## rtcA – RNA 3'-terminal phosphate cyclase, Pseudomonas aeruginosa

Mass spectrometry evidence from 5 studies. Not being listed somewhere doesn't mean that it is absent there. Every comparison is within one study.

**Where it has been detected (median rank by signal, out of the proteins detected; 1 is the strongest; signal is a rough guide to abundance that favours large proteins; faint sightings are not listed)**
  cultured cells (Pseudomonas aeruginosa with Pseudomonas phage WCHPA-P1)	rank 1600 of 3400 (1 study)
  cultured cells	rank 2000 of 3900 (3 studies, 1600 to 3000)
  cultured cells (Pseudomonas aeruginosa with Pseudomonas phage phiKZ)	rank 1800 of 2700 (1 study)